# Rattus norvegicus Kininogen 2 (Kng2)

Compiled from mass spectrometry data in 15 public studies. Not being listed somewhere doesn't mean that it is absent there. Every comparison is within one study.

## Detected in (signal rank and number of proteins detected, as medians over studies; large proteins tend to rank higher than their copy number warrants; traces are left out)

- bronchoalveolar lavage fluid	rank 82 of 1100 (1 study)
- cerebrospinal fluid	rank 160 of 990 (1 study)
- blood plasma	rank 85 of 230 (1 study)
- right atrium	rank 530 of 5700 (1 study)
- left atrium	rank 550 of 5600 (1 study)
- trigeminal ganglion	rank 530 of 4800 (1 study)
- liver microtissues	rank 240 of 880 (1 study)
- right ventricle	rank 710 of 5300 (1 study)
- lung	rank 720 of 5100 (1 study)
- left ventricle	rank 780 of 5400 (1 study)
- bone marrow mesenchymal stromal cells	rank 1000 of 7300 (1 study)
- blood	rank 450 of 1400 (1 study)
- periodontal ligament	rank 380 of 600 (1 study)
- heart	rank 1100 of 4400 (3 studies, 420 to 1300)
- neurointermediate lobe of pituitary	rank 2100 of 7000 (1 study)
- skeletal muscle	rank 1900 of 3400 (1 study)
- testis	rank 2500 of 5600 (1 study)
- kidney	rank 2600 of 5100 (1 study)

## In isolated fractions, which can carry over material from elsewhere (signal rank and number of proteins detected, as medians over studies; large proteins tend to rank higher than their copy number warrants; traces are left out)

- liver, microsomes	rank 760 of 5400 (1 study)

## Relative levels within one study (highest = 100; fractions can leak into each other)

- lung 100, skeletal muscle 25, testis 20, kidney 19

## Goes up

- colonic epithelial cells isolated from male Wistar Munich rats; bile acid diet (1% w/w, 10 days) vs control diet: 1.4x (n=5)
- heart tissue of adult male Lewis rats; 25 Gy irradiation vs non-irradiated control, 3 days after: 1.4x (n=3)

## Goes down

- rat 3D liver microtissues (spheroids of hepatocytes); 750 µM phenobarbital (72 h) vs untreated: 1.4x (n=4)

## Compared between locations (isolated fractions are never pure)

- Rattus norvegicus; lung vs kidney: 5.1x higher (n=4)